**LOC100191806, Proteasome subunit beta, Zea mays**

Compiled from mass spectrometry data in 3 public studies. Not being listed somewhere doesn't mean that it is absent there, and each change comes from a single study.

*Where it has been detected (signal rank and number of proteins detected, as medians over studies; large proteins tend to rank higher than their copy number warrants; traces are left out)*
  root (Zea mays with Herbaspirillum seropedicae): rank 270 of 1000 (1 study)
  leaf: rank 370 of 1500 (1 study)
  root: rank 410 of 1000 (2 studies, 230 to 590)